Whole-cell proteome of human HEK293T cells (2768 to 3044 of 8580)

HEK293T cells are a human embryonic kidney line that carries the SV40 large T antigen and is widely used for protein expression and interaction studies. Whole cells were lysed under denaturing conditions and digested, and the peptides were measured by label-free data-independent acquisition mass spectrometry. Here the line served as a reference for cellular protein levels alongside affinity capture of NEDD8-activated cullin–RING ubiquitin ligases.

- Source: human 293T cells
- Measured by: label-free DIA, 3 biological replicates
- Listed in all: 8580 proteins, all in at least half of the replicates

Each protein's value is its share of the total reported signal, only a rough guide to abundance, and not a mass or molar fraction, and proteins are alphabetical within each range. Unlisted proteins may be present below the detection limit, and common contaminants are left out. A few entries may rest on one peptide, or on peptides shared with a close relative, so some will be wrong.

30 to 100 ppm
Symbol	Name
AAMDC	Mth938 domain-containing protein
ABCB7	Iron-sulfur clusters transporter ABCB7, mitochondrial
ACAA1	3-ketoacyl-CoA thiolase, peroxisomal
ACBD6	Acyl-CoA-binding domain-containing protein 6
ACOT2	Acyl-coenzyme A thioesterase 2, mitochondrial
ADO	2-aminoethanethiol dioxygenase
AK3	GTP:AMP phosphotransferase AK3, mitochondrial
AK5	Adenylate kinase isoenzyme 5
AKR1B10	Aldo-keto reductase family 1 member B10
AMOT	Angiomotin
ANAPC1	Anaphase-promoting complex subunit 1
ANAPC16	Anaphase-promoting complex subunit 16
APOBEC3C	DNA dC->dU-editing enzyme APOBEC-3C
ARHGEF2	Rho guanine nucleotide exchange factor 2
ARL1	ADP-ribosylation factor-like protein 1
ARL2	ADP-ribosylation factor-like protein 2
ASCC2	Activating signal cointegrator 1 complex subunit 2
ASH2L	Set1/Ash2 histone methyltransferase complex subunit ASH2
ASRGL1	Isoaspartyl peptidase/L-asparaginase
BACC1	BPTF-associated chromatin complex component 1
BAG4	BAG family molecular chaperone regulator 4
BAX	Apoptosis regulator BAX
BCL2L12	Bcl-2-like protein 12
BICD2	Protein bicaudal D homolog 2
BOLA1	BolA-like protein 1
BTAF1	TATA-binding protein-associated factor 172
BUD23	18S rRNA (guanine-N(7))-methyltransferase
CABIN1	Calcineurin-binding protein cabin-1
CASP2	Caspase-2
CCDC97	Coiled-coil domain-containing protein 97
CCS	Copper chaperone for superoxide dismutase
CD3G	T-cell surface glycoprotein CD3 gamma chain
CDCA8	Borealin
CDK9	Cyclin-dependent kinase 9
CEP43	Centrosomal protein 43
CFAP36	Cilia- and flagella-associated protein 36
CGGBP1	CGG triplet repeat-binding protein 1
CHD8	Chromodomain-helicase-DNA-binding protein 8
CHMP2B	Charged multivesicular body protein 2b
CHMP4A	Charged multivesicular body protein 4a
CIP2A	Protein CIP2A
CLGN	Calmegin
CMBL	Carboxymethylenebutenolidase homolog
CMC1	COX assembly mitochondrial protein homolog
CMC2	COX assembly mitochondrial protein 2 homolog
COMMD3-BMI1	COMMD3-BMI1 readthrough
COMMD9	COMM domain-containing protein 9
COPS7A	COP9 signalosome complex subunit 7a
CREG1	Protein CREG1
CRMP1	Dihydropyrimidinase-related protein 1
CRNKL1	Crooked neck-like protein 1
CSNK1A1	Casein kinase I isoform alpha
DCAF1	DDB1- and CUL4-associated factor 1
DDAH1	N(G),N(G)-dimethylarginine dimethylaminohydrolase 1
DDX24	ATP-dependent RNA helicase DDX24
DHCR24	Delta(24)-sterol reductase
DHRS7	Dehydrogenase/reductase SDR family member 7
DHX57	Putative ATP-dependent RNA helicase DHX57
DNAJC17	DnaJ homolog subfamily C member 17
DPH1	2-(3-amino-3-carboxypropyl)histidine synthase subunit 1
DROSHA	Ribonuclease 3
DTD1	D-aminoacyl-tRNA deacylase 1
EIF2B5	Translation initiation factor eIF2B subunit epsilon
ELMOD2	ELMO domain-containing protein 2
ELP2	Elongator complex protein 2
EMC4	ER membrane protein complex subunit 4
EML4	Echinoderm microtubule-associated protein-like 4
EPHA7	Ephrin type-A receptor 7
ERAL1	GTPase Era, mitochondrial
ESS2	Splicing factor ESS-2 homolog
ETFDH	Electron transfer flavoprotein-ubiquinone oxidoreductase, mitochondrial
EVA1C	Protein eva-1 homolog C
EXOC1	Exocyst complex component 1
EXOC3	Exocyst complex component 3
EXOSC3	Exosome complex component RRP40
FAM107B	Protein FAM107B
FAR1	Fatty acyl-CoA reductase 1
FCHSD2	F-BAR and double SH3 domains protein 2
FDXR	NADPH:adrenodoxin oxidoreductase, mitochondrial
FIS1	Mitochondrial fission 1 protein
FKBP8	Peptidyl-prolyl cis-trans isomerase FKBP8
FLOT2	Flotillin-2
FNTA	Protein farnesyltransferase/geranylgeranyltransferase type-1 subunit alpha
FTSJ1	tRNA (cytidine(32)/guanosine(34)-2'-O)-methyltransferase
GID8	Glucose-induced degradation protein 8 homolog
GLUL	Glutamine synthetase
GNE	Bifunctional UDP-N-acetylglucosamine 2-epimerase/N-acetylmannosamine kinase
GNL1	Guanine nucleotide-binding protein-like 1
GOLGB1	Golgin subfamily B member 1
GPALPP1	GPALPP motifs-containing protein 1
GPN1	GPN-loop GTPase 1
GPRC5A	Retinoic acid-induced protein 3
GPX8	Probable glutathione peroxidase 8
GSK3A	Glycogen synthase kinase-3 alpha
GSTZ1	Maleylacetoacetate isomerase
H0YIV9	Glutamyl-tRNA(Gln) amidotransferase subunit C, mitochondrial
HPF1	Histone PARylation factor 1
HSPA6	Heat shock 70 kDa protein 6
HTT	Huntingtin
IFIT3	Interferon-induced protein with tetratricopeptide repeats 3
IFT25	Intraflagellar transport protein 25 homolog
INTS13	Integrator complex subunit 13
ITPK1	Inositol-tetrakisphosphate 1-kinase
KIF20A	Kinesin-like protein KIF20A
KNOP1	Lysine-rich nucleolar protein 1
LAGE3	EKC/KEOPS complex subunit LAGE3
LARP7	La-related protein 7
LASP1	LIM and SH3 domain protein 1
LEO1	RNA polymerase-associated protein LEO1
LIMA1	LIM domain and actin-binding protein 1
LIN28B	Protein lin-28 homolog B
LNPK	Endoplasmic reticulum junction formation protein lunapark
LRRFIP1	Leucine-rich repeat flightless-interacting protein 1
LUZP1	Leucine zipper protein 1
MACF1	Microtubule-actin cross-linking factor 1, isoforms 1/2/3/5
MAK16	Protein MAK16 homolog
MAP4K4	Mitogen-activated protein kinase kinase kinase kinase 4
MAP7D3	MAP7 domain-containing protein 3
MARK2	Non-specific serine/threonine protein kinase
MCAT	Malonyl-CoA-acyl carrier protein transacylase, mitochondrial
MED15	Mediator of RNA polymerase II transcription subunit 15
MEMO1	Protein MEMO1
METTL16	RNA N(6)-adenosine-methyltransferase METTL16
MFN1	Mitofusin-1
MFN2	Mitofusin-2
MIEF1	Mitochondrial ribosome and complex I assembly factor AltMIEF1
MOV10	Helicase MOV-10
MPP1	55 kDa erythrocyte membrane protein
MRGBP	MRG/MORF4L-binding protein
MRPL16	Large ribosomal subunit protein uL16m
MRPL22	Large ribosomal subunit protein uL22m
MRPL24	Large ribosomal subunit protein uL24m
MRPL54	Large ribosomal subunit protein mL54
MRPL57	Large ribosomal subunit protein mL63
MRPS7	Small ribosomal subunit protein uS7m
MT-ND3	NADH-ubiquinone oxidoreductase chain 3
MT2A	Metallothionein-2
MTFP1	Mitochondrial fission process protein 1
MTG1	Mitochondrial ribosome-associated GTPase 1
MTX1	Metaxin-1
MYCBP2	E3 ubiquitin-protein ligase MYCBP2
MYEF2	Myelin expression factor 2
MYH11	Myosin-11
MZT2B	Mitotic-spindle organizing protein 2B
NAF1	H/ACA ribonucleoprotein complex non-core subunit NAF1
NBN	Nibrin
NCOR1	Nuclear receptor corepressor 1
NDUFAB1	Acyl carrier protein, mitochondrial
NDUFB5	NADH dehydrogenase [ubiquinone] 1 beta subcomplex subunit 5, mitochondrial
NDUFB6	NADH dehydrogenase [ubiquinone] 1 beta subcomplex subunit 6
NDUFB9	NADH dehydrogenase [ubiquinone] 1 beta subcomplex subunit 9
NDUFS7	NADH dehydrogenase [ubiquinone] iron-sulfur protein 7, mitochondrial
NKAP	NF-kappa-B-activating protein
NME6	Nucleoside diphosphate kinase 6
NOTCH2	Neurogenic locus notch homolog protein 2
NR2C2AP	Nuclear receptor 2C2-associated protein
NSA2	Ribosome biogenesis protein NSA2 homolog
NT5C2	Cytosolic purine 5'-nucleotidase
NT5DC2	5'-nucleotidase domain-containing protein 2
NUDCD1	NudC domain-containing protein 1
NUDT11	Diphosphoinositol polyphosphate phosphohydrolase 3-beta
NUDT16L1	Tudor-interacting repair regulator protein
NUMB	Protein numb homolog
OPA1	Dynamin-like GTPase OPA1, mitochondrial
OSBPL11	Oxysterol-binding protein-related protein 11
PABPN1	Polyadenylate-binding protein 2
PAXBP1	PAX3- and PAX7-binding protein 1
PAXX	Protein PAXX
PCYT1A	Choline-phosphate cytidylyltransferase A
PDCL	Phosducin-like protein
PDXDC1	Pyridoxal-dependent decarboxylase domain-containing protein 1
PGK2	Phosphoglycerate kinase 2
PHACTR4	Phosphatase and actin regulator 4
PLBD2	Putative phospholipase B-like 2
PLEC	Plectin
PLOD3	Multifunctional procollagen lysine hydroxylase and glycosyltransferase LH3
PLRG1	Pleiotropic regulator 1
PLS1	Plastin-1
POLD2	DNA polymerase delta subunit 2
POLR2J	DNA-directed RNA polymerase II subunit RPB11-a
PPP6C	Serine/threonine-protein phosphatase 6 catalytic subunit
PRPF18	Pre-mRNA-splicing factor 18
PSMG3	Proteasome assembly chaperone 3
PTBP3	Polypyrimidine tract-binding protein 3
PUS7	Pseudouridylate synthase 7 homolog
QTRT2	Queuine tRNA-ribosyltransferase accessory subunit 2
RACGAP1	Rac GTPase-activating protein 1
RAPGEF6	Rap guanine nucleotide exchange factor 6
REPS1	RalBP1-associated Eps domain-containing protein 1
REXO2	Oligoribonuclease, mitochondrial
RHOG	Rho-related GTP-binding protein RhoG
RNF138	E3 ubiquitin-protein ligase RNF138
RPAP3	RNA polymerase II-associated protein 3
RPF1	Ribosome production factor 1
RPL26L1	Ribosomal protein uL24-like
RPL37	Large ribosomal subunit protein eL37
RPP40	Ribonuclease P protein subunit p40
RPS6KA1	Ribosomal protein S6 kinase alpha-1
RPS6KA3	Ribosomal protein S6 kinase alpha-3
RRAGA	Ras-related GTP-binding protein A
RRP7A	Ribosomal RNA-processing protein 7 homolog A
RRP8	Ribosomal RNA-processing protein 8
RUFY1	RUN and FYVE domain-containing protein 1
RXRB	Retinoic acid receptor RXR-beta
S100A8	Protein S100-A8
SACM1L	Phosphatidylinositol-3-phosphatase SAC1
SARS2	Serine--tRNA ligase, mitochondrial
SCAMP2	Secretory carrier-associated membrane protein 2
SCFD1	Sec1 family domain-containing protein 1
SCO2	Protein SCO2 homolog, mitochondrial
SCYL2	SCY1-like protein 2
SDHC	Succinate dehydrogenase cytochrome b560 subunit, mitochondrial
SEC62	Translocation protein SEC62
SETD9	SET domain-containing protein 9
SIGMAR1	Sigma non-opioid intracellular receptor 1
SIL1	Nucleotide exchange factor SIL1
SLC1A3	Excitatory amino acid transporter 1
SLC29A1	Equilibrative nucleoside transporter 1
SMARCA4	SWI/SNF-related matrix-associated actin-dependent regulator of chromatin subfamily A member 4
SMYD5	Protein-lysine N-trimethyltransferase SMYD5
SOAT1	Sterol O-acyltransferase 1
SPTLC2	Serine palmitoyltransferase 2
SRPRA	Signal recognition particle receptor subunit alpha
STK11IP	Serine/threonine-protein kinase 11-interacting protein
STRBP	Spermatid perinuclear RNA-binding protein
STX5	Syntaxin-5
SURF2	Surfeit locus protein 2
SUZ12	Polycomb protein SUZ12
SYNE3	Nesprin-3
SYNGR1	Synaptogyrin-1
TACC1	Transforming acidic coiled-coil-containing protein 1
TAOK2	Serine/threonine-protein kinase TAO2
TBC1D4	TBC1 domain family member 4
TBC1D9B	TBC1 domain family member 9B
TBCC	Tubulin-specific chaperone C
TFB2M	Dimethyladenosine transferase 2, mitochondrial
THOC1	THO complex subunit 1
THUMPD3	tRNA (guanine(6)-N(2))-methyltransferase THUMP3
TIMM17B	Mitochondrial import inner membrane translocase subunit Tim17-B
TKFC	Triokinase/FMN cyclase
TMED1	Transmembrane emp24 domain-containing protein 1
TMEM132A	Transmembrane protein 132A
TMEM205	Transmembrane protein 205
TMEM263	Transmembrane protein 263
TMEM30A	Cell cycle control protein 50A
TMOD3	Tropomodulin-3
TMUB1	Transmembrane and ubiquitin-like domain-containing protein 1
TMX3	Protein disulfide-isomerase TMX3
TNFAIP8	Tumor necrosis factor alpha-induced protein 8
TNKS1BP1	182 kDa tankyrase-1-binding protein
TRAPPC1	Trafficking protein particle complex subunit 1
TRIAP1	TP53-regulated inhibitor of apoptosis 1
TRIM33	E3 ubiquitin-protein ligase TRIM33
TRIP10	Cdc42-interacting protein 4
TRMT2A	tRNA (uracil-5-)-methyltransferase homolog A
TSPO	Translocator protein
TSPYL1	Testis-specific Y-encoded-like protein 1
TSSC4	U5 small nuclear ribonucleoprotein TSSC4
UBE2B	Ubiquitin-conjugating enzyme E2 B
UBE2G2	Ubiquitin-conjugating enzyme E2 G2
UBR4	E3 ubiquitin-protein ligase UBR4
UCKL1	Uridine-cytidine kinase-like 1
UFL1	E3 UFM1-protein ligase 1
URB2	Unhealthy ribosome biogenesis protein 2 homolog
URI1	Unconventional prefoldin RPB5 interactor 1
USP22	Ubiquitin carboxyl-terminal hydrolase 22
UTP25	U3 small nucleolar RNA-associated protein 25 homolog
VPS33A	Vacuolar protein sorting-associated protein 33A
WASH3P/WASH2P	Putative WAS protein family homolog 3
YTHDC1	YTH domain-containing protein 1
ZBTB33	Transcriptional regulator Kaiso
ZNF143	Zinc finger protein 143
ZNF346	Zinc finger protein 346
ZNF593	Zinc finger protein 593
ZNF598	E3 ubiquitin-protein ligase ZNF598
ZNHIT2	Zinc finger HIT domain-containing protein 2
ZZZ3	ZZ-type zinc finger-containing protein 3